== Irp-1B Citrate hydro-lyase, Drosophila melanogaster ==

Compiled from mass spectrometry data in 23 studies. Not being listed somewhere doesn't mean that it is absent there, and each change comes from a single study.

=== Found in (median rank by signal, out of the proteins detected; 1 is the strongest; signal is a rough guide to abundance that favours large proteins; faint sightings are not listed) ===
midgut [rank 55 of 1400 (3 studies, 23 to 210)]
prepupa [rank 250 of 6900 (1 study)]
flight muscle [rank 190 of 2200 (1 study)]
larva [rank 300 of 5100 (2 studies, 220 to 390)]
whole body [rank 290 of 3100 (3 studies, 150 to 390)]
testis [rank 480 of 5700 (1 study)]
embryo [rank 290 of 1600 (1 study)]
head [rank 540 of 5300 (3 studies, 350 to 680)]
S2 cells (Drosophila melanogaster with Cricket paralysis virus) [rank 340 of 1400 (1 study)]
S2 cells [rank 370 of 1400 (1 study)]
trachea [rank 320 of 700 (1 study)]
S2R+ cells [rank 780 of 4200 (1 study)]
male accessory gland [rank 750 of 1500 (1 study)]
female reproductive tract [rank 870 of 1700 (1 study)]

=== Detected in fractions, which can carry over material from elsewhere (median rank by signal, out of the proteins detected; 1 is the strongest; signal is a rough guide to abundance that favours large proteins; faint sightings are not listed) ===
L2-4 cells, cytoplasm [rank 530 of 3300 (1 study)]
brain, mitochondria [rank 560 of 2000 (1 study)]
L2-4 cells, membranes [rank 910 of 3900 (1 study)]
L2-4 cells, soluble nuclear extract [rank 960 of 3800 (1 study)]
L2-4 cells, chromatin [rank 950 of 3400 (1 study)]

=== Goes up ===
P. entomophila infection (6 h) vs uninfected, in dissected guts of adult male Drosophila melanogaster: 1.8× (n=5)
P. entomophila infection (16 h) vs uninfected, in dissected guts of adult male Drosophila melanogaster: 1.9× (n=5)
P. entomophila infection (16 h) vs uninfected, in dissected guts of adult female Drosophila melanogaster: 2.4× (n=5)

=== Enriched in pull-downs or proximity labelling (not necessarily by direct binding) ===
ER BirA*G3-ER vs cytosolic V5-TurboID labeling, in NeutrAvidin pull-downs of biotinylated proteins from fat body of Drosophila melanogaster larvae 6 h after wing imaginal disc ablation: 3.1× (n=3)
ER BirA*G3-ER vs cytosolic V5-TurboID labeling, in NeutrAvidin pull-downs of biotinylated proteins from fat body of Drosophila melanogaster larvae 0 h after wing imaginal disc ablation: 3.1× (n=3)
Sickie co-immunoprecipitation vs mCherry control, in co-immunoprecipitates from Drosophila melanogaster tissue: quantified only in Sickie pull-down (n=3)
anti-BRP immunoprecipitation vs IgG control, in immunoprecipitates from synaptosome preparations of adult Drosophila melanogaster heads: 6.9× (n=4)
UV crosslinked vs non-crosslinked, in oligo-dT polyA+ RNA pull-downs from Drosophila S2 cells: 7.4× (n=3)